## tsf – Elongation factor Ts, Bacteroides thetaiotaomicron [Q8A0Z3]

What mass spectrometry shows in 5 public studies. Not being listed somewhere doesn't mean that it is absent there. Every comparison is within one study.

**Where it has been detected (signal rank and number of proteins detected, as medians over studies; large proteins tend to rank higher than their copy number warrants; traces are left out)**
cultured cells (Bacteroides thetaiotaomicron with Agathobacter rectalis): #23 of 2000 (1 study)
cultured cells: #40 of 1900 (4 studies, 21 to 75)

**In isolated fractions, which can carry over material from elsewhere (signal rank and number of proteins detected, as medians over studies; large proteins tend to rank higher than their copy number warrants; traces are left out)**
cultured cells, membranes: #390 of 3200 (1 study)